== Pseudomonas aeruginosa hprA Glycerate dehydrogenase ==

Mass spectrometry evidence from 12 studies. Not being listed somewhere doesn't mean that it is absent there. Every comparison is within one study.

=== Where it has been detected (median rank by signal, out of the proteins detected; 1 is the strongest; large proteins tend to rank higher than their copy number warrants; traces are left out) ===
  cultured cells; no. 1500 of 2800 (11 studies, middle half 1200 to 1600)
  intracellular in epithelial cells (Pseudomonas aeruginosa with Homo sapiens); no. 2400 of 4200 (1 study)
  cultured cells (Pseudomonas aeruginosa with Pseudomonas phage phiKZ); no. 2200 of 3300 (1 study)

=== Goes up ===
  Pseudomonas aeruginosa UCBPP-PA14 cells in MOPS minimal medium; nutrient-replete growth vs 48 h nitrogen starvation: 1.9x (n=4)

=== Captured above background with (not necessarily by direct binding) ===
  probe-labelled, biotin-enriched proteins from Pseudomonas aeruginosa PAO1 cells; heme probe IW02 vs DMSO: 4.1x (n=4)
  probe-labelled, biotin-enriched proteins from Pseudomonas aeruginosa PAO1 cells; heme probe IW28 vs DMSO: 3.3x (n=4)